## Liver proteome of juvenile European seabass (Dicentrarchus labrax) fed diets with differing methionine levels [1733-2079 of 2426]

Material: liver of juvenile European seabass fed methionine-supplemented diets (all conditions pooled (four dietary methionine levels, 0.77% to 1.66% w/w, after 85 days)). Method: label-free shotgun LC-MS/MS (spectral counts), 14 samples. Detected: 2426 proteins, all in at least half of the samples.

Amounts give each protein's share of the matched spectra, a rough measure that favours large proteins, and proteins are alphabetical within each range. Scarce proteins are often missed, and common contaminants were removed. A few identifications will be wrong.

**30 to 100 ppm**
A0A8C4D6Z8 (Carotenoid-cleaving dioxygenase, mitochondrial); A0A8C4DAU5 (SAM-dependent MTase RsmB/NOP-type domain-containing protein); A0A8C4DCL0 (RRM domain-containing protein); A0A8C4DCS4 (Small ribosomal subunit protein uS14); A0A8C4DD04 (Apolipoprotein A-IV); A0A8C4DJA3 (FACT complex subunit); A0A8C4DNE3 (Glycine amidinotransferase); A0A8C4DQS0 (Small nuclear ribonucleoprotein F); A0A8C4DX31 (WD repeat domain, phosphoinositide interacting 2); A0A8C4DX40 (Exportin 7); A0A8C4DXC2 (UDP-N-acetylglucosamine pyrophosphorylase 1, like 1); A0A8C4DY55 (Serine/arginine-rich splicing factor 3); A0A8C4DZV1 (ER membrane protein complex subunit 2); A0A8C4E002 (HBS1-like protein); A0A8C4E337 (pancreatic elastase II).
A0A8C4E7Q0 (TAF15 RNA polymerase II, TATA box binding protein (TBP)-associated factor); A0A8C4E9M5 (Cell adhesion molecule 1); A0A8C4EBD1 (GA-binding protein alpha chain); A0A8C4EBQ6 (Septin-type G domain-containing protein); A0A8C4EGE2 (MICOS complex subunit); A0A8C4ESS9 (DNA-directed RNA polymerase II subunit RPB3); A0A8C4ETE9 (SEC7 domain-containing protein); A0A8C4ETV6 (Epidermal growth factor receptor kinase substrate 8-like protein 2); A0A8C4EV81 (Cullin-4A); A0A8C4EVG6 (Peptidyl-prolyl cis-trans isomerase); A0A8C4EXU1 (chitinase); A0A8C4EXY5 (COP9 signalosome complex subunit 2); A0A8C4F1G1 (Calponin); A0A8C4F2Y4 (phosphoinositide 5-phosphatase); A0A8C4F832 (trypsin).
A0A8C4FBI6 (26S proteasome non-ATPase regulatory subunit 4); A0A8C4FCU0 (Erythrocyte membrane protein band 4.1 like 5); A0A8C4FDM6 (Plakophilin-3); A0A8C4FF60 (glutathione transferase); A0A8C4FGT0 (Tyrosine-protein kinase); A0A8C4GE26 (Betaine-homocysteine methyltransferase); A0A8C4GHV3 (H(+)-transporting two-sector ATPase); A0A8C4GI03 (Polyadenylate-binding protein); A0A8C4GJ94 (Alpha-mannosidase); A0A8C4GMK3 (NADH dehydrogenase [ubiquinone] 1 alpha subcomplex subunit 5); A0A8C4GT85 (Complex 1 LYR protein domain-containing protein); A0A8C4GXF2 (Cytoplasmic FMR1 interacting protein 2); A0A8C4H061 (Metaxin-2); A0A8C4HG48 (Purine nucleoside phosphorylase); A0A8C4HGK2 (Bcl-2-like protein 15).
A0A8C4HK01 (non-specific serine/threonine protein kinase); A0A8C4HKC3 (Heme binding protein 2); A0A8C4HU69 (Metadherin a); A0A8C4HZ10 (Transportin-3); A0A8C4HZX0 (Importin N-terminal domain-containing protein); A0A8C4I3K0 (phosphopyruvate hydratase); A0A8C4I5G1 (O-phosphoseryl-tRNA(Sec) selenium transferase); A0A8C4I9E4 (Metalloendopeptidase); A0A8C4IBK8 (Leucine rich repeat containing 1); A0A8C4ICK1 (Myosin-9); A0A8C4IJ59 (Ubiquitin thioesterase); A0A8C4ILM9 (La ribonucleoprotein 1B); A0A8C4ISF7 (Proteasome subunit beta); A0A8C4ISM2 (Lumican); A0A8C4IUN3 (Mitochondrial-processing peptidase subunit beta).
A0A8C4IVH3 (UDP-glucuronosyltransferase); A0A8C4IYC4 (Ig-like domain-containing protein); A0A8C4NHX9 (Ras-related protein Rab-35); A0A8C4NR55 (Nuclear factor 7, brain); A0A8C4NXB5 (FERM, ARHGEF and pleckstrin domain-containing protein 2); A0A8C4NYK0 (D-serine dehydratase-like domain-containing protein); A0A8C4NZ91 (Abhydrolase domain-containing protein 12); A0A8C4P1G1 (Glycerol-3-phosphate dehydrogenase); A0A8P4FYT8 (Peptidase M20 domain containing 1, tandem duplicate 2); A0A8P4G3X5 (Cystatin fetuin-B-type domain-containing protein); A0A8P4G7K5 (Aspartyl beta-hydroxylase/Triadin domain-containing protein); A0A8P4G854 (B box-type domain-containing protein); A0A8P4G8J7 (Dehydrogenase/reductase (SDR family) member 12); A0A8P4GBH3 (Ethanolamine kinase); A0A8P4GDZ9 (Extended synaptotagmin-like protein 1a).
A0A8P4GED2 (HEAT repeat containing 3); A0A8P4GGI4 (Xaa-Pro dipeptidase); A0A8P4GJX9 (ethanolamine-phosphate cytidylyltransferase); A0A8P4GNG2 (Calcium load-activated calcium channel); A0A8P4JW07 (Coiled-coil domain containing 6); A0A8P4K098 (Cleavage and polyadenylation specificity factor subunit 5); A0A8P4K4T7 (Translation initiation factor eIF2B subunit delta); A0A8P4K5Q2 (RETREG1-3/ARL6IP-like N-terminal reticulon-homology domain-containing protein); A0A8P4K6B7 (Transmembrane protein 14C); A0A8P4K6W4 (Large ribosomal subunit protein eL22); A0A8P4KCT5 (G protein-coupled receptor kinase); A0A8P4KDX2 (Apolipoprotein M); A0A8P4KFV6 (Lysozyme g); A0A8P4KH78 (Malate dehydrogenase); A0A8P4KIY0 (Sodium/potassium-transporting ATPase subunit beta).
A0A8P4KKF4 (Calponin-homology (CH) domain-containing protein); A0A8P4KMJ0 (Poly(A) binding protein, nuclear 1); A0A8P4KMP6 (Splicing factor 3B subunit 4); A0A8P4KR76 (DEK proto-oncogene); AARSD1 (Alanyl-tRNA synthetase domain-containing protein 1) [E6ZGR4]; abcg8 (ATP-binding cassette sub-family G member 8) [A0A8C4IBD8]; actr10 (Actin-related protein 10) [A0A8C4DA56]; ada (Adenosine deaminase) [A0A8C4EY27]; agmo (Alkylglycerol monooxygenase) [A0A8C4DGK2]; aifm2 (Ferroptosis suppressor protein 1) [A0A8C4I1C3]; aip (peptidylprolyl isomerase) [A0A8C4IUP7]; akt1 (RAC-alpha serine/threonine-protein kinase) [A0A8C4DB73]; alad (Delta-aminolevulinic acid dehydratase) [A0A8P4FZ35]; amy2a (Alpha-amylase) [A0A8P4GQM6]; ap1s1 (AP complex subunit sigma) [A0A8P4GLL1].
apex1 (exodeoxyribonuclease III) [A0A8C4E3B2]; apmap (Adipocyte plasma membrane-associated protein) [A0A8C4H7L1]; apoa2 (Apolipoprotein A-II) [A0A8P4KSP4]; araf (non-specific serine/threonine protein kinase) [A0A8C4IA85]; arb2a (ARB2 cotranscriptional regulator A) [A0A8C4E0L1]; arsa (Arylsulfatase A) [A0A8C4NTJ8]; atp5mf (ATP synthase membrane subunit f) [A0A8C4EBE8]; bub3 (Mitotic checkpoint protein BUB3) [A0A8C4DV72]; caska (Peripheral plasma membrane protein CASK) [A0A8C4NTY5]; CCDC58 (Protein MIX23) [E6ZIU1]; cdc42bpb (non-specific serine/threonine protein kinase) [A0A8P4KQT3]; cdc42l (Cell division control protein 42 homolog) [A0A8P4GJE0]; chp1 (Calcineurin like EF-hand protein 1) [A0A8P4G9E9]; CIAPIN1 (Anamorsin) [A0A8C4EU86]; cmpk2 (UMP-CMP kinase 2, mitochondrial) [A0A8C4NXA0].
cnpy3 (Protein canopy homolog 3) [A0A8P4GFC1]; COL1A3 (Collagen type I alpha 3 chain) [E6ZHW3]; commd9 (COMM domain-containing protein) [A0A8P4K4G7]; cops6 (COP9 signalosome complex subunit 6) [A0A8P4GGQ8]; copz2 (Coatomer subunit zeta) [A0A8C4INY9]; COQ7 (5-demethoxyubiquinone hydroxylase, mitochondrial) [A0A8C4HZ13]; coq8aa (Atypical kinase COQ8A, mitochondrial) [A0A8C4E9I2]; ctps1a (CTP synthase) [A0A8C4FAP9]; cunh1orf50 (Chromosome 1 open reading frame 50) [E6ZGA2]; CYP24A1 ('1,25-dihydroxyvitamin D(3) 24-hydroxylase, mitochondrial') [E6ZF18]; DAP1 (Death-associated protein) [E6ZIF3]; dapk2b (non-specific serine/threonine protein kinase) [A0A8C4I493]; def6c (PH domain-containing protein) [A0A8P4GMD6]; dglucy (D-glutamate cyclase) [A0A8C4GHY8]; dnajc11a (DnaJ homolog subfamily C member 11) [A0A8C4GPD8].
dnajc2 (DnaJ homolog subfamily C member 2) [A0A8C4IS13]; DNPH1 (2'-deoxynucleoside 5'-phosphate N-hydrolase 1) [A0A8P4K0T0]; dynlrb1 (Dynein light chain roadblock) [A0A8P4K415]; edc4 (Enhancer of mRNA-decapping protein 4) [A0A8C4GJ52]; EEF1E1 (Eukaryotic translation elongation factor 1 epsilon-1) [E6ZID9]; eefsec (Selenocysteine-specific elongation factor) [A0A8C4F7U8]; ehd4 (EH-domain containing 4) [A0A8P4G462]; eif1axb (Eukaryotic translation initiation factor 4C) [A0A8C4GFZ8]; epb41l3b (FERM domain-containing protein) [A0A8C4IU50]; erbb2 (Receptor protein-tyrosine kinase) [A0A8C4F0S9]; ergic1 (Endoplasmic reticulum-Golgi intermediate compartment protein) [A0A8C4H008]; evi5b (Ecotropic viral integration site 5) [A0A8C4GFT8]; ewsr1b (EWS RNA-binding protein 1b) [A0A8C4ID38]; exoc2 (Exocyst complex component 2) [A0A8C4GYF8]; exoc8 (Exocyst complex component 8) [A0A8C4E227].
faf1 (Fas (TNFRSF6) associated factor 1) [A0A8C4IUN4]; fam91a1 (Family with sequence similarity 91 member A1) [A0A8C4HEX3]; fars2 (Phenylalanine--tRNA ligase, mitochondrial) [A0A8C4HAG6]; FLNB (Filamin-B) [E6ZGD0]; ftcdnl1 (Formiminotransferase cyclodeaminase N-terminal like 1) [A0A8C4GWY9]; fubp3 (K Homology domain-containing protein) [A0A8C4DHZ7]; galnt16 (Polypeptide N-acetylgalactosaminyltransferase) [A0A8C4F3W1]; gar1 (H/ACA ribonucleoprotein complex subunit) [A0A8P4GJU3]; gdpd1 (Glycerophosphodiester phosphodiesterase domain containing 1) [A0A8C4E752]; gla (Alpha-galactosidase) [A0A8P4GLD5]; glg1a (Golgi apparatus protein 1) [A0A8C4H8F3]; GMPR (GMP reductase) [A0A8C4HNT5]; gnsb (N-acetylglucosamine-6-sulfatase) [A0A8C4DV94]; gosr2 (Golgi SNAP receptor complex member 2) [A0A8P4GM55]; hgs (Hepatocyte growth factor-regulated tyrosine kinase substrate) [A0A8C4GGU6].
iars1 (Isoleucine--tRNA ligase, cytoplasmic) [A0A8C4EMX1]; ide (Insulin-degrading enzyme) [A0A8C4F907]; ifrd2 (Interferon-related developmental regulator 2) [A0A8C4IRT2]; IGFBP-2 (Insulin-like growth factor binding protein-2) [B2CM69]; IMPDH (Inosine-5'-monophosphate dehydrogenase) [A0A8C4NUW5]; ist1 (IST1 homolog) [A0A8P4K283]; itga9 (Integrin, alpha 9) [A0A8C4EHS4]; kif13ba (Kinesin family member 13Ba) [A0A8C4HNN5]; lamtor3 (Late endosomal/lysosomal adaptor, MAPK and MTOR activator 3) [A0A8C4HC56]; lancl1 (Glutathione S-transferase LANCL1) [A0A8P4FVB0]; lars2 (leucine--tRNA ligase) [A0A8C4GIP8]; lbr (Delta(14)-sterol reductase LBR) [A0A8C4FFX6]; ldhd (Probable D-lactate dehydrogenase, mitochondrial) [A0A8C4EIQ6]; lgmn (Legumain) [A0A8C4EJ17]; lims1 (LIM domain-containing protein) [A0A8P4KGQ2].
lipeb (Hormone-sensitive lipase) [A0A8C4D9P2]; llgl1 (LLGL scribble cell polarity complex component 1) [A0A8C4DQN3]; LOC127349461 (Arrestin, beta 2b) [A0A8C4F2S8]; LOC127349524 (RNA binding motif protein 4.3) [A0A8C4ITC2]; LOC127350221 (dipeptidyl-peptidase IV) [A0A8C4NW34]; LOC127351004 (EMILIN-1) [A0A8C4HRE7]; LOC127351305 (V-type proton ATPase subunit) [A0A8C4HLS7]; LOC127352976 (Adenylate cyclase-inhibiting G alpha protein) [A0A8C4EQ59]; LOC127353088 (dihydrofolate reductase) [A0A8C4I103]; LOC127353362 (Cytochrome c oxidase subunit 5A, mitochondrial) [A0A8C4FHF0]; LOC127354283 (Beta-2-glycoprotein 1) [A0A8C4HII0]; LOC127354786 (ATP-dependent RNA helicase DHX15) [A0A8C4DQK2]; LOC127355164 (exo-alpha-sialidase) [A0A8C4EHT5]; LOC127356502 (mitogen-activated protein kinase kinase) [A0A8C4HI07]; LOC127356510 (UBC core domain-containing protein) [A0A8C4E0T9].
LOC127356695 (SUI1 domain-containing protein) [A0A8P4KFE6]; LOC127358252 (Ubiquilin-4) [A0A8P4KMI7]; LOC127358620 (Solute carrier organic anion transporter family member) [A0A8C4DNH0]; LOC127359131 (aldose reductase) [A0A8P4G4T6]; LOC127360134 (25-hydroxycholesterol 7-alpha-hydroxylase) [A0A8C4DWI2]; LOC127360209 (Tripartite motif-containing protein 16) [A0A8C4DNF3]; LOC127361246 (Barrier-to-autointegration factor-like protein) [A0A8P4GFV2]; LOC127361537 (Synaptosomal-associated protein) [A0A8C4D8T7]; LOC127362293 (Direct IAP-binding protein with low pI) [A0A8P4G9I4]; LOC127363854 (non-specific serine/threonine protein kinase) [A0A8C4D875]; LOC127363941 (glucuronosyltransferase) [A0A8P4GFE8]; LOC127364350 (Cullin-5) [A0A8P4KDP9]; LOC127367077 (Muscleblind-like splicing regulator 1) [A0A8P4G1U6]; LOC127367119 (Double-strand-break repair protein rad21 homolog) [A0A8C4I684]; LOC127367858 (NAD(P)H oxidoreductase RTN4IP1, mitochondrial) [A0A8C4H5V8].
LOC127368400 (C1q domain-containing protein) [A0A8P4KRU9]; LOC127368665 (PPC domain-containing protein) [A0A8C4FAV6]; LOC127369336 (PDZ GRASP-type domain-containing protein) [A0A8C4EF19]; LOC127369372 (protein disulfide-isomerase) [A0A8C4HFY3]; LOC127369541 (Inositol-1-monophosphatase) [A0A8C4HPN3]; LOC127371440 (RNA binding motif, single stranded interacting protein 2a) [A0A8C4ERT1]; LOC127371789 (Methylosome protein WDR77) [A0A8C4NV59]; LOC127371824 (Family with sequence similarity 120 member A) [A0A8C4P0L3]; LOC127372471 (Translocon-associated protein subunit alpha) [A0A8P4GLF3]; LOC127373061 (Signal transducer and activator of transcription) [A0A8P4KMN0]; LOC127373069 (Caveolae associated protein 1) [A0A8C4DUK3]; LOC127373544 (RRM domain-containing protein) [A0A8P4K8U6]; LOC127373807 (Fibrinogen C-terminal domain-containing protein) [A0A8C4H4H1]; LOC127374645 (UBC core domain-containing protein) [A0A8P4KNV4]; LOC127375018 (Heterogeneous nuclear ribonucleoprotein H1) [A0A8P4FZN0].
LOC127375470 (Thyroxine-binding globulin) [A0A8P4KNY5]; LOC127376265 (Paxillin) [A0A8P4K187]; LOC127376792 (Prostaglandin E synthase 3) [A0A8P4G2U4]; LOC127377443 (peptidylprolyl isomerase) [A0A8C4I776]; LOC127377766 (pancreatic elastase II) [A0A8C4E246]; LOC127378489 (2Fe-2S ferredoxin-type domain-containing protein) [A0A8P4KD00]; LOC127378524 (Sodium/potassium-transporting ATPase subunit alpha) [A0A8C4EG47]; lrrc57 (Leucine-rich repeat-containing protein 57) [A0A8P4GN56]; LSM4 (U6 snRNA-associated Sm-like protein LSm4) [A0A8P4FX98]; macrod2 (Mono-ADP ribosylhydrolase 2) [A0A8C4GDV6]; man2a2 (Alpha-mannosidase) [A0A8C4GPR9]; mapre1b (Microtubule-associated protein RP/EB family member 1) [A0A8C4EEX5]; mat2ab (S-adenosylmethionine synthase) [A0A8C4IQ86]; mb (Myoglobin) [A0A8C4ER11]; mcu (Calcium uniporter protein) [A0A8C4E4K3].
metap1 (Methionine aminopeptidase) [A0A8P4KGT7]; MIA3 (Transport and Golgi organization protein 1 homolog) [A0A8P4K2I3]; mindy1 (Ubiquitin carboxyl-terminal hydrolase) [A0A8P4GN74]; mrps9 (Small ribosomal subunit protein uS9m) [A0A8C4P1F3]; mtch2 (Mitochondrial carrier homolog 2) [A0A8P4GPP4]; mtm1 (Myotubularin) [A0A8C4GXG5]; mtpn (Myotrophin) [A0A8P4GA43]; mydgf (Myeloid-derived growth factor) [A0A8C4HGZ6]; nae1 (NEDD8-activating enzyme E1 regulatory subunit) [A0A8C4ICK4]; ndufa12 (NADH dehydrogenase [ubiquinone] 1 alpha subcomplex subunit 12) [A0A8C4IL12]; ndufa8 (NADH dehydrogenase [ubiquinone] 1 alpha subcomplex subunit 8) [A0A8P4KGE9]; ndufs7 (NADH dehydrogenase [ubiquinone] iron-sulfur protein 7, mitochondrial) [A0A8C4I6I7]; nedd8 (Ubiquitin-like protein NEDD8) [A0A8P4GG55]; npm1b (Nucleophosmin) [A0A8C4EUG0]; nt5dc2 (5'-nucleotidase domain-containing protein 2) [A0A8C4EDC7].
NUBP1 (NUBP iron-sulfur cluster assembly factor 1, cytosolic) [A0A8P4K7D4]; NUDT2 (Bis(5'-nucleosyl)-tetraphosphatase [asymmetrical]) [E6ZG18]; ocstamp (Osteoclast stimulatory transmembrane protein) [A0A8C4NSL4]; osbpl11 (Oxysterol-binding protein) [A0A8C4IZ86]; ostc (Oligosaccharyltransferase complex subunit) [A0A8C4I333]; PAFAH1B1 (Lissencephaly-1 homolog) [A0A8C4IQD8]; pafah1b2 (Platelet-activating factor acetylhydrolase IB subunit alpha2) [A0A8C4IKW2]; pak1ip1 (P21-activated protein kinase-interacting protein 1-like) [A0A8C4IT70]; pbdc1 (Polysaccharide biosynthesis domain containing 1) [A0A8P4GFD7]; pdap1a (Pdgfa associated protein 1a) [A0A8P4GKW8]; PDK3 (Protein-serine/threonine kinase) [E6ZIJ9]; pds5a (PDS5 cohesin associated factor A) [A0A8C4ITN1]; pelo (Protein pelota homolog) [A0A8P4KBG5]; PES1 (Pescadillo homolog) [A0A8C4H3M8]; picalma (Phosphatidylinositol-binding clathrin assembly protein) [A0A8C4EHU2].
pofut1 (GDP-fucose protein O-fucosyltransferase 1) [A0A8C4E3N5]; ppcs (Phosphopantothenate--cysteine ligase) [A0A8C4DIH2]; ppm1ba (Protein phosphatase 1B) [A0A8P4KRQ5]; ppp1r7 (Protein phosphatase 1 regulatory subunit 7) [A0A8C4EBE5]; prkar1aa (cAMP-dependent protein kinase type I-alpha regulatory subunit) [A0A8C4F097]; prmt5 (Protein arginine N-methyltransferase 5) [A0A8P4FVG2]; prpf39 (Pre-mRNA-processing factor 39) [A0A8C4D8E8]; prpf4 (Pre-mRNA processing factor 4 (PRP4)-like domain-containing protein) [A0A8P4JYP7]; prpf40a (Pre-mRNA-processing factor 40 homolog A) [A0A8C4DKJ6]; ptpa (Serine/threonine-protein phosphatase 2A activator) [A0A8C4EYI6]; pudp (Pseudouridine-5'-phosphatase) [A0A8C4DZL1]; pwp1 (Periodic tryptophan protein 1 homolog) [A0A8P4K5F5]; pxmp2 (Peroxisomal membrane protein 2) [A0A8P4G534]; rab41 (Ras-related protein Rab-41) [A0A8P4FZR5]; ranbp1 (RanBD1 domain-containing protein) [A0A8P4K5Q6].
rangap1a (Ran GTPase-activating protein 1) [A0A8C4EG37]; rbb4l (Histone-binding protein RBBP4-like N-terminal domain-containing protein) [A0A8P4KM68]; RDH12 (Retinol dehydrogenase 12) [E6ZJA7]; RHOC (Ras homolog family member C) [E6ZF10]; rock2a (Rho-associated protein kinase) [A0A8C4I9M4]; rpl28 (Large ribosomal subunit protein eL28) [A0A8P4GD57]; rprd1b (CID domain-containing protein) [A0A8P4G1Z8]; rragca (Ras-related GTP-binding protein) [A0A8C4E840]; rras2 (RAS related 2) [A0A8P4KM36]; rsu1 (Disease resistance R13L4/SHOC-2-like LRR domain-containing protein) [A0A8C4GDI7]; rufy1 (RUN and FYVE domain-containing protein 1) [A0A8C4HHS4]; s100a10a (Protein S100) [A0A8P4GI59]; sacm1lb (SAC domain-containing protein) [A0A8P4GCQ2]; sf3a2 (Splicing factor 3A subunit 2) [A0A8C4IMC7]; SFRS2 (Serine/arginine-rich splicing factor 2) [E6ZHT0].
sgpl1 (sphinganine-1-phosphate aldolase) [A0A8C4EHV6]; sgta (Small glutamine-rich tetratricopeptide repeat-containing protein alpha) [A0A8P4KPI8]; sirt5 (NAD-dependent protein deacylase sirtuin-5, mitochondrial) [A0A8C4GUS0]; smu1a (WD40 repeat-containing protein SMU1) [A0A8C4EEB2]; smx5 (Smx5) [A0A8P4FZF4]; snrpa1 (Small nuclear ribonucleoprotein polypeptide A') [A0A8C4F7Y4]; SNRPE (Small nuclear ribonucleoprotein E) [E6ZG90]; spag9a (C-Jun-amino-terminal kinase-interacting protein 4) [A0A8C4P0T2]; spats2 (Spermatogenesis-associated serine-rich protein 2) [A0A8P4GMV6]; spryd4 (B30.2/SPRY domain-containing protein) [A0A8C4IJ17]; sri (EF-hand domain-containing protein) [A0A8P4G3D3]; srm (Spermidine synthase) [A0A8C4IKX5]; srp14 (Signal recognition particle 14 kDa protein) [A0A8P4K172]; srrm1 (Serine/arginine repetitive matrix protein 1) [A0A8C4DB85]; st3gal3b (CMP-N-acetylneuraminate-beta-1,4-galactoside alpha-2,3-sialyltransferase) [A0A8C4EPT1].
stam2 (Signal transducing adaptor molecule (SH3 domain and ITAM motif) 2) [A0A8C4E917]; stk3 (non-specific serine/threonine protein kinase) [A0A8P4KG32]; STX4 (Syntaxin-4) [E6ZI37]; stx5a (Syntaxin 5A) [A0A8C4HUZ9]; syncrip (Synaptotagmin binding cytoplasmic RNA interacting protein) [A0A8P4KNR6]; tfg (Trafficking from ER to golgi regulator) [A0A8C4D8F8]; thoc2 (THO complex subunit 2) [A0A8C4INH5]; timm50 (Mitochondrial import inner membrane translocase subunit TIM50) [A0A8P4GIV9]; tmem266 (Transmembrane protein 266) [A0A8C4GTI0]; tmem38b (Transmembrane protein 38B) [A0A8C4GE83]; tmpob (Thymopoietin b) [A0A8C4IPR0]; tomm40 (Translocase of outer mitochondrial membrane 40 homolog (yeast)) [A0A8C4DA18]; tomm40l (Translocase of outer mitochondrial membrane 40 homolog, like) [A0A8P4K3Y4]; tpd52 (Tumor protein D52) [A0A8C4HPR2]; tpm1 (Tropomyosin 1) [A0A8P4GKT1].
tpm4a (Tropomyosin alpha-1 chain) [A0A8C4DGC8]; tsg101a (Tumor susceptibility 101a) [A0A8P4GN02]; tsn (Translin) [A0A8P4GM56]; tstd1 (Rhodanese domain-containing protein) [A0A8P4GGM2]; ttll12 (Tubulin tyrosine ligase-like family, member 12) [A0A8C4GVS1]; txndc12 (Thioredoxin domain-containing protein 12) [A0A8P4GDG9]; ube2g2 (Ubiquitin-conjugating enzyme E2 G2) [A0A8C4GGG5]; ube2kb (Ubiquitin-conjugating enzyme E2 K) [A0A8P4GSR9]; ubxn1 (UBX domain protein 1) [A0A8C4ETL0]; urod (Uroporphyrinogen decarboxylase) [A0A8C4GTP4]; vps13a (Vacuolar protein sorting 13 homolog A) [A0A8P4KI59]; vps16 (Vacuolar protein sorting-associated protein 16 homolog) [A0A8C4HHC2]; wdr43 (WD repeat domain 43) [A0A8C4NTQ6]; ykt6 (YKT6 v-SNARE homolog) [A0A8P4KM99]; zc3h7bb (Zinc finger CCCH-type containing 7Bb) [A0A8C4HKU2].
zgc:101858 (Ketoreductase domain-containing protein) [A0A8C4EW18]; ZNF259 (Zinc finger protein ZPR1) [E6ZGH0].